## Hordeum vulgare A0A287NKC6 Clathrin heavy chain

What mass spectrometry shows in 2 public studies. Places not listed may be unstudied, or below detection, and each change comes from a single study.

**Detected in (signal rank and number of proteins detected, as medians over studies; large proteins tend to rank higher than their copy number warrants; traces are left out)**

* root tip  rank 98 of 3900 (1 study)
* root  rank 860 of 1900 (1 study)

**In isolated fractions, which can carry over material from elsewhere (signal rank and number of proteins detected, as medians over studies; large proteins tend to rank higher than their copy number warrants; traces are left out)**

* root tip, chromosome-depleted fraction  rank 94 of 4200 (1 study)
* root tip, chromosomes  rank 110 of 3400 (1 study)